# glpP (Glycerol uptake operon antiterminator regulatory protein), Staphylococcus aureus [A0A0H2XJE4]

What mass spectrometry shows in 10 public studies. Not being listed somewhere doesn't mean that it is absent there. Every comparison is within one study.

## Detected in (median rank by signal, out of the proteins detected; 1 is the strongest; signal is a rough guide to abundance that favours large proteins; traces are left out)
cultured cells [#680 of 1400 (8 studies, middle half 520 to 930)]

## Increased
crizotinib (0.5x MIC, 1 h) vs untreated, in S. aureus Newman cultured in TSB: 1.5-fold (n=3)
growth on bovine serum vs growth on BHI, in Staphylococcus aureus JE2 (MRSA) cultures grown on agar: 2.6-fold (n=5)
growth in milk vs growth on BHI, in Staphylococcus aureus JE2 (MRSA) cultures grown on agar: 3.3-fold (n=5)

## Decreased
pooled human serum (2 h) vs RPMI 1640 medium (2 h), in Staphylococcus aureus strain BPH2760 cultured cells: 2.5-fold (n=6)